## Bacillus subtilis hemB Delta-aminolevulinic acid dehydratase

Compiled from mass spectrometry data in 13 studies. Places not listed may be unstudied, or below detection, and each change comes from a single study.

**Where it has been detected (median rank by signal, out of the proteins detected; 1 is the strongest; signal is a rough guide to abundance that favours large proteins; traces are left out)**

• cultured cells: rank 340 of 1600 (9 studies, middle half 250 to 400)
• pellicle biofilm: rank 470 of 2500 (1 study)
• spores: rank 380 of 1500 (2 studies, 290 to 460)
• spores and germinating cells: rank 670 of 1500 (1 study)

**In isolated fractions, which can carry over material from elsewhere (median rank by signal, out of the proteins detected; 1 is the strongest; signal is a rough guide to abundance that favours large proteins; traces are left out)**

• cultured cells, soluble fraction: rank 400 of 1700 (1 study)

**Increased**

• transition phase vs late exponential phase, wild type — Bacillus subtilis 168 cells grown in LB — 2x (n=4)

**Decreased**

• 3% ethanol (60 min) vs untreated, in stressosome deletion strain — Bacillus subtilis PY79 cells with clean deletion of rsbRA-rsbS and all other stressosome components — 1.5x (n=3)